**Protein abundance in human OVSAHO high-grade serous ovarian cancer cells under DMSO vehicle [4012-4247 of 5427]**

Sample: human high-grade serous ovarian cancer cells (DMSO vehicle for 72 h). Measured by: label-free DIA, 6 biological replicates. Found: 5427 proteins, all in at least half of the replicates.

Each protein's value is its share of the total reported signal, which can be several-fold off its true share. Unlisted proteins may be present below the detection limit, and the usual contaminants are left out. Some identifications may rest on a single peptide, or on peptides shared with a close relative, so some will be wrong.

4012. ANKLE2 – Ankyrin repeat and LEM domain-containing protein 2 | 13 ppm
4013. CAMSAP2 – Calmodulin-regulated spectrin-associated protein 2 | 13 ppm
4014. RPAP1 – RNA polymerase II-associated protein 1 | 13 ppm
4015. WIZ – Protein Wiz | 13 ppm
4016. COL3A1 – Collagen alpha-1(III) chain | 13 ppm, found in 4 of 6
4017. BORCS5 – BLOC-1-related complex subunit 5 | 13 ppm
4018. DPP7 – Dipeptidyl peptidase 2 | 13 ppm
4019. PREPL – Prolyl endopeptidase-like | 13 ppm
4020. HID1 – Protein HID1 | 13 ppm
4021. TSPAN9 – Tetraspanin-9 | 13 ppm, found in 4 of 6
4022. GOLIM4 – Golgi integral membrane protein 4 | 13 ppm
4023. TBC1D2B – TBC1 domain family member 2B | 13 ppm, found in 4 of 6
4024. VPS18 – Vacuolar protein sorting-associated protein 18 homolog | 13 ppm, found in 5 of 6
4025. OSBPL9 – Oxysterol-binding protein-related protein 9 | 13 ppm
4026. SDSL – Serine dehydratase-like | 13 ppm, found in 5 of 6
4027. TMEM87A – Transmembrane protein 87A | 13 ppm
4028. TTC3 – E3 ubiquitin-protein ligase TTC3 | 13 ppm, found in 3 of 6
4029. ITPR3 – Inositol 1,4,5-trisphosphate-gated calcium channel ITPR3 | 13 ppm
4030. ZNF503 – Zinc finger protein 503 | 13 ppm
4031. UMAD1 – UBAP1-MVB12-associated (UMA)-domain containing protein 1 | 13 ppm, found in 5 of 6
4032. ARAP1 – Arf-GAP with Rho-GAP domain, ANK repeat and PH domain-containing protein 1 | 13 ppm
4033. SMC6 – Structural maintenance of chromosomes protein 6 | 13 ppm
4034. SDAD1 – Protein SDA1 homolog | 13 ppm
4035. NCOR2 – Nuclear receptor corepressor 2 | 13 ppm
4036. PLCB1 – 1-phosphatidylinositol 4,5-bisphosphate phosphodiesterase beta-1 | 13 ppm
4037. C17orf75 – Protein Njmu-R1 | 13 ppm
4038. KIRREL1 – Kin of IRRE-like protein 1 | 13 ppm
4039. GLMN – Glomulin | 13 ppm, found in 5 of 6
4040. MKRN1 – E3 ubiquitin-protein ligase makorin-1 | 13 ppm
4041. IFT74 – Intraflagellar transport protein 74 homolog | 13 ppm
4042. RFX1 – MHC class II regulatory factor RFX1 | 13 ppm, found in 5 of 6
4043. COMMD5 – COMM domain-containing protein 5 | 13 ppm
4044. KAT7 – Histone acetyltransferase KAT7 | 13 ppm
4045. GRAMD2B – GRAM domain-containing protein 2B | 13 ppm
4046. MRPL16 – Large ribosomal subunit protein uL16m | 13 ppm
4047. PDCL – Phosducin-like protein | 13 ppm
4048. UBE2T – Ubiquitin-conjugating enzyme E2 T | 13 ppm, found in 5 of 6
4049. FAM210A – Protein FAM210A | 13 ppm
4050. NMRAL1 – NmrA-like family domain-containing protein 1 | 13 ppm
4051. KMT2B – Histone-lysine N-methyltransferase 2B | 13 ppm
4052. TMED2 – Transmembrane emp24 domain-containing protein 2 | 13 ppm
4053. PANK2 – Pantothenate kinase 2, mitochondrial | 13 ppm
4054. STBD1 – Starch-binding domain-containing protein 1 | 13 ppm
4055. DNAJC1 – DnaJ homolog subfamily C member 1 | 13 ppm
4056. ARFRP1 – ADP-ribosylation factor-related protein 1 | 13 ppm
4057. RFC3 – Replication factor C subunit 3 | 13 ppm, found in 4 of 6
4058. SLCO4A1 – Solute carrier organic anion transporter family member 4A1 | 13 ppm
4059. RASSF7 – Ras association domain-containing protein 7 | 13 ppm
4060. WASHC4 – WASH complex subunit 4 | 13 ppm
4061. PTPN6 – Tyrosine-protein phosphatase non-receptor type 6 | 13 ppm
4062. EPHA2 – Ephrin type-A receptor 2 | 13 ppm
4063. UBE4B – Ubiquitin conjugation factor E4 B | 13 ppm
4064. EMC7 – Endoplasmic reticulum membrane protein complex subunit 7 | 13 ppm, found in 3 of 6
4065. UTP15 – U3 small nucleolar RNA-associated protein 15 homolog | 13 ppm
4066. KIF1B – Kinesin-like protein KIF1B | 13 ppm
4067. SNX18 – Sorting nexin-18 | 13 ppm
4068. FRMD8 – FERM domain-containing protein 8 | 13 ppm, found in 5 of 6
4069. ASCC3 – Activating signal cointegrator 1 complex subunit 3 | 13 ppm, found in 4 of 6
4070. DOCK1 – Dedicator of cytokinesis protein 1 | 13 ppm
4071. PLTP – Phospholipid transfer protein | 13 ppm, found in 4 of 6
4072. TRIM38 – E3 ubiquitin-protein ligase TRIM38 | 13 ppm
4073. NUP37 – Nucleoporin Nup37 | 13 ppm, found in 3 of 6
4074. FAM120C – Constitutive coactivator of PPAR-gamma-like protein 2 | 13 ppm
4075. ABAT – 4-aminobutyrate aminotransferase, mitochondrial | 13 ppm, found in 4 of 6
4076. TENT5C – Terminal nucleotidyltransferase 5C | 13 ppm, found in 5 of 6
4077. USP36 – Ubiquitin carboxyl-terminal hydrolase 36 | 13 ppm
4078. SPEN – Msx2-interacting protein | 13 ppm, found in 5 of 6
4079. HAUS6 – HAUS augmin-like complex subunit 6 | 13 ppm, found in 5 of 6
4080. PRIM1 – DNA primase small subunit | 13 ppm
4081. COL12A1 – Collagen alpha-1(XII) chain | 13 ppm
4082. EED – Polycomb protein EED | 13 ppm
4083. WNK1 – Serine/threonine-protein kinase WNK1 | 13 ppm
4084. KIDINS220 – Kinase D-interacting substrate of 220 kDa | 13 ppm
4085. AQR – RNA helicase aquarius | 13 ppm
4086. AJUBA – LIM domain-containing protein ajuba | 13 ppm, found in 5 of 6
4087. STAT3 – Signal transducer and activator of transcription 3 | 13 ppm
4088. GALM – Galactose mutarotase | 13 ppm, found in 4 of 6
4089. TIA1 – Cytotoxic granule associated RNA binding protein TIA1 | 13 ppm
4090. SLC15A2 – Solute carrier family 15 member 2 | 13 ppm, found in 3 of 6
4091. YIPF4 – Protein YIPF4 | 13 ppm
4092. NR2F6 – Nuclear receptor subfamily 2 group F member 6 | 13 ppm
4093. MAPK9 – Mitogen-activated protein kinase 9 | 13 ppm
4094. EHBP1 – EH domain-binding protein 1 | 13 ppm
4095. NEDD1 – Protein NEDD1 | 13 ppm
4096. SNIP1 – Smad nuclear-interacting protein 1 | 13 ppm
4097. NAXD – ATP-dependent (S)-NAD(P)H-hydrate dehydratase | 13 ppm, found in 5 of 6
4098. PIK3C2A – Phosphatidylinositol 4-phosphate 3-kinase C2 domain-containing subunit alpha | 13 ppm
4099. COQ8A – Atypical kinase COQ8A, mitochondrial | 13 ppm, found in 4 of 6
4100. SYNM – Synemin | 13 ppm, found in 5 of 6
4101. TRAF2 – TNF receptor-associated factor 2 | 13 ppm
4102. CASK – Peripheral plasma membrane protein CASK | 13 ppm
4103. FTO – Alpha-ketoglutarate-dependent dioxygenase FTO | 13 ppm
4104. TRUB1 – Pseudouridylate synthase TRUB1 | 13 ppm
4105. NELFCD – Negative elongation factor C/D | 13 ppm
4106. INTS1 – Integrator complex subunit 1 | 13 ppm
4107. MTFR1L – Mitochondrial fission regulator 1-like | 13 ppm
4108. EPB41L5 – Band 4.1-like protein 5 | 13 ppm
4109. MRPS24 – Small ribosomal subunit protein uS3m | 13 ppm, found in 3 of 6
4110. SCAF11 – Protein SCAF11 | 13 ppm
4111. DDX51 – ATP-dependent RNA helicase DDX51 | 13 ppm
4112. RALBP1 – RalA-binding protein 1 | 13 ppm, found in 5 of 6
4113. DLG3 – Disks large homolog 3 | 13 ppm
4114. NDUFAF7 – Protein arginine methyltransferase NDUFAF7, mitochondrial | 13 ppm
4115. R3HDM1 – R3H domain-containing protein 1 | 13 ppm
4116. BRD8 – Bromodomain-containing protein 8 | 13 ppm
4117. ATP6V0A1 – V-type proton ATPase 116 kDa subunit a 1 | 13 ppm, found in 5 of 6
4118. BRD3 – Bromodomain-containing protein 3 | 13 ppm, found in 4 of 6
4119. CHD1 – Chromodomain-helicase-DNA-binding protein 1 | 13 ppm
4120. CUSTOS – Protein CUSTOS | 12 ppm
4121. NES – Nestin | 12 ppm
4122. TUT4 – Terminal uridylyltransferase 4 | 12 ppm
4123. PUDP – Pseudouridine-5'-phosphatase | 12 ppm
4124. ATE1 – Arginyl-tRNA--protein transferase 1 | 12 ppm
4125. DHRS11 – Dehydrogenase/reductase SDR family member 11 | 12 ppm, found in 5 of 6
4126. PPP1R16A – Protein phosphatase 1 regulatory subunit 16A | 12 ppm
4127. UGGT2 – UDP-glucose:glycoprotein glucosyltransferase 2 | 12 ppm
4128. DUSP12 – Dual specificity protein phosphatase 12 | 12 ppm, found in 3 of 6
4129. USP16 – Ubiquitin carboxyl-terminal hydrolase 16 | 12 ppm, found in 5 of 6
4130. CFAP97 – Cilia- and flagella-associated protein 97 | 12 ppm, found in 4 of 6
4131. NOVA1 – RNA-binding protein Nova-1 | 12 ppm
4132. PIAS3 – E3 SUMO-protein ligase PIAS3 | 12 ppm, found in 3 of 6
4133. KIN – DNA/RNA-binding protein KIN17 | 12 ppm, found in 5 of 6
4134. CTDP1 – RNA polymerase II subunit A C-terminal domain phosphatase | 12 ppm
4135. AKAP12 – A-kinase anchor protein 12 | 12 ppm
4136. TOM1L2 – TOM1-like protein 2 | 12 ppm
4137. KMT2A – Histone-lysine N-methyltransferase 2A | 12 ppm
4138. TLE1 – Transducin-like enhancer protein 1 | 12 ppm
4139. PRKAR1B – cAMP-dependent protein kinase type I-beta regulatory subunit | 12 ppm
4140. BCAR1 – Breast cancer anti-estrogen resistance protein 1 | 12 ppm
4141. PEAK1 – Inactive tyrosine-protein kinase PEAK1 | 12 ppm, found in 4 of 6
4142. VPS51 – Vacuolar protein sorting-associated protein 51 homolog | 12 ppm
4143. SCD5 – Stearoyl-CoA desaturase 5 | 12 ppm
4144. POLR1A – DNA-directed RNA polymerase I subunit RPA1 | 12 ppm
4145. ZNF185 – Zinc finger protein 185 | 12 ppm
4146. MAP3K7 – Mitogen-activated protein kinase kinase kinase 7 | 12 ppm
4147. EIF5A2 – Eukaryotic translation initiation factor 5A-2 | 12 ppm, found in 3 of 6
4148. RBPJ – Recombining binding protein suppressor of hairless | 12 ppm
4149. POLD1 – DNA polymerase delta catalytic subunit | 12 ppm
4150. VHL – von Hippel-Lindau disease tumor suppressor | 12 ppm, found in 4 of 6
4151. KCMF1 – E3 ubiquitin-protein ligase KCMF1 | 12 ppm
4152. PPIP5K2 – Inositol hexakisphosphate and diphosphoinositol-pentakisphosphate kinase 2 | 12 ppm
4153. SDHAF2 – Succinate dehydrogenase assembly factor 2, mitochondrial | 12 ppm
4154. GTF2F2 – General transcription factor IIF subunit 2 | 12 ppm
4155. NUDT2 – Bis(5'-nucleosyl)-tetraphosphatase [asymmetrical] | 12 ppm, found in 4 of 6
4156. MAN1A2 – Mannosyl-oligosaccharide 1,2-alpha-mannosidase IB | 12 ppm
4157. COG6 – Conserved oligomeric Golgi complex subunit 6 | 12 ppm
4158. FBXW9 – F-box/WD repeat-containing protein 9 | 12 ppm, found in 3 of 6
4159. SRGAP1 – SLIT-ROBO Rho GTPase-activating protein 1 | 12 ppm
4160. NBDY – Negative regulator of P-body association | 12 ppm, found in 4 of 6
4161. LXN – Latexin | 12 ppm
4162. STXBP1 – Syntaxin-binding protein 1 | 12 ppm
4163. DHX37 – Probable ATP-dependent RNA helicase DHX37 | 12 ppm
4164. EXOSC2 – Exosome complex component RRP4 | 12 ppm, found in 4 of 6
4165. ELK1 – ETS domain-containing protein Elk-1 | 12 ppm, found in 3 of 6
4166. FAM107B – Protein FAM107B | 12 ppm, found in 4 of 6
4167. TAB1 – TGF-beta-activated kinase 1 and MAP3K7-binding protein 1 | 12 ppm
4168. TMED5 – Transmembrane emp24 domain-containing protein 5 | 12 ppm, found in 3 of 6
4169. DNAJC10 – DnaJ homolog subfamily C member 10 | 12 ppm
4170. ATG7 – Ubiquitin-like modifier-activating enzyme ATG7 | 12 ppm, found in 5 of 6
4171. KIF4A – Chromosome-associated kinesin KIF4A | 12 ppm
4172. FCF1 – rRNA-processing protein FCF1 homolog | 12 ppm, found in 4 of 6
4173. B4E1Z4 – Complement C2 | 12 ppm
4174. COX15 – Heme A synthase COX15 | 12 ppm, found in 3 of 6
4175. KIAA1217 – Sickle tail protein homolog | 12 ppm
4176. POLR3F – DNA-directed RNA polymerase III subunit RPC6 | 12 ppm, found in 4 of 6
4177. NUDT1 – Oxidized purine nucleoside triphosphate hydrolase | 12 ppm
4178. BLOC1S1 – Biogenesis of lysosome-related organelles complex 1 subunit 1 | 12 ppm
4179. PEX5 – Peroxisomal targeting signal 1 receptor | 12 ppm
4180. DHRS4 – Dehydrogenase/reductase SDR family member 4 | 12 ppm, found in 5 of 6
4181. PALS1 – Protein PALS1 | 12 ppm
4182. SSBP2 – Single-stranded DNA-binding protein 2 | 12 ppm
4183. CUL5 – Cullin-5 | 12 ppm
4184. MTOR – Serine/threonine-protein kinase mTOR | 12 ppm, found in 5 of 6
4185. UXS1 – UDP-glucuronic acid decarboxylase 1 | 12 ppm, found in 5 of 6
4186. PAXBP1 – PAX3- and PAX7-binding protein 1 | 12 ppm
4187. MAP2K3 – Dual specificity mitogen-activated protein kinase kinase 3 | 12 ppm, found in 3 of 6
4188. UBE2F – NEDD8-conjugating enzyme UBE2F | 12 ppm, found in 5 of 6
4189. CARD19 – Caspase recruitment domain-containing protein 19 | 12 ppm
4190. WDR48 – WD repeat-containing protein 48 | 12 ppm, found in 5 of 6
4191. USP15 – Ubiquitin carboxyl-terminal hydrolase 15 | 12 ppm
4192. ENOPH1 – Enolase-phosphatase E1 | 12 ppm, found in 3 of 6
4193. RAB11FIP2 – Rab11 family-interacting protein 2 | 12 ppm
4194. ARL2BP – ADP-ribosylation factor-like protein 2-binding protein | 12 ppm, found in 4 of 6
4195. NOC4L – Nucleolar complex protein 4 homolog | 12 ppm
4196. TAMM41 – Phosphatidate cytidylyltransferase, mitochondrial | 12 ppm, found in 3 of 6
4197. RSRC1 – Serine/Arginine-related protein 53 | 12 ppm
4198. SKIC3 – Superkiller complex protein 3 | 12 ppm, found in 4 of 6
4199. CASKIN2 – Caskin-2 | 12 ppm
4200. COPS7B – COP9 signalosome complex subunit 7b | 12 ppm
4201. LIPA – Lysosomal acid lipase/cholesteryl ester hydrolase | 12 ppm
4202. BRD2 – Bromodomain-containing protein 2 | 12 ppm
4203. UBA5 – Ubiquitin-like modifier-activating enzyme 5 | 12 ppm
4204. TTC27 – Tetratricopeptide repeat protein 27 | 12 ppm, found in 5 of 6
4205. PTGFRN – Prostaglandin F2 receptor negative regulator | 12 ppm
4206. PRPF38B – Pre-mRNA-splicing factor 38B | 12 ppm, found in 5 of 6
4207. OCLN – Occludin | 12 ppm
4208. ARID5B – AT-rich interactive domain-containing protein 5B | 12 ppm, found in 5 of 6
4209. OSGEP – tRNA N6-adenosine threonylcarbamoyltransferase | 12 ppm, found in 3 of 6
4210. FYTTD1 – UAP56-interacting factor | 12 ppm, found in 5 of 6
4211. CDYL – Chromodomain Y-like protein | 12 ppm
4212. TMEM209 – Transmembrane protein 209 | 12 ppm
4213. SUN2 – SUN domain-containing protein 2 | 12 ppm
4214. ANKZF1 – tRNA endonuclease ANKZF1 | 12 ppm
4215. ABCC1 – Multidrug resistance-associated protein 1 | 12 ppm
4216. RB1CC1 – RB1-inducible coiled-coil protein 1 | 12 ppm
4217. UFSP2 – Ufm1-specific protease 2 | 12 ppm, found in 3 of 6
4218. SLC12A7 – Solute carrier family 12 member 7 | 12 ppm, found in 4 of 6
4219. RIDA – 2-iminobutanoate/2-iminopropanoate deaminase | 12 ppm, found in 5 of 6
4220. FECH – Ferrochelatase, mitochondrial | 12 ppm
4221. PEX3 – Peroxisomal biogenesis factor 3 | 12 ppm, found in 5 of 6
4222. VPS52 – Vacuolar protein sorting-associated protein 52 homolog | 12 ppm, found in 5 of 6
4223. LGMN – Legumain | 12 ppm, found in 4 of 6
4224. PTS – 6-pyruvoyl tetrahydrobiopterin synthase | 12 ppm, found in 4 of 6
4225. HINT3 – Adenosine 5'-monophosphoramidase HINT3 | 12 ppm, found in 4 of 6
4226. KNOP1 – Lysine-rich nucleolar protein 1 | 12 ppm, found in 5 of 6
4227. GMIP – GEM-interacting protein | 12 ppm
4228. MIF4GD – MIF4G domain-containing protein | 12 ppm, found in 5 of 6
4229. SIRT1 – NAD-dependent protein deacetylase sirtuin-1 | 11 ppm
4230. RB1 – Retinoblastoma-associated protein | 11 ppm
4231. THTPA – Thiamine-triphosphatase | 11 ppm
4232. SIL1 – Nucleotide exchange factor SIL1 | 11 ppm
4233. ENPP4 – Bis(5'-adenosyl)-triphosphatase ENPP4 | 11 ppm
4234. ORC4 – Origin recognition complex subunit 4 | 11 ppm
4235. NFKB1 – Nuclear factor NF-kappa-B p105 subunit | 11 ppm
4236. RNF2 – E3 ubiquitin-protein ligase RING2 | 11 ppm
4237. PJA2 – E3 ubiquitin-protein ligase Praja-2 | 11 ppm
4238. MMGT1 – ER membrane protein complex subunit 5 | 11 ppm
4239. TTC38 – Tetratricopeptide repeat protein 38 | 11 ppm
4240. PRKAR2B – cAMP-dependent protein kinase type II-beta regulatory subunit | 11 ppm
4241. CCDC59 – Thyroid transcription factor 1-associated protein 26 | 11 ppm
4242. POLD2 – DNA polymerase delta subunit 2 | 11 ppm
4243. FUCA2 – Plasma alpha-L-fucosidase | 11 ppm, found in 3 of 6
4244. PPP2R3A – Serine/threonine-protein phosphatase 2A regulatory subunit B'' subunit alpha | 11 ppm
4245. ACSL1 – Long-chain-fatty-acid--CoA ligase 1 | 11 ppm
4246. RABEP1 – Rab GTPase-binding effector protein 1 | 11 ppm
4247. ERAP1 – Endoplasmic reticulum aminopeptidase 1 | 11 ppm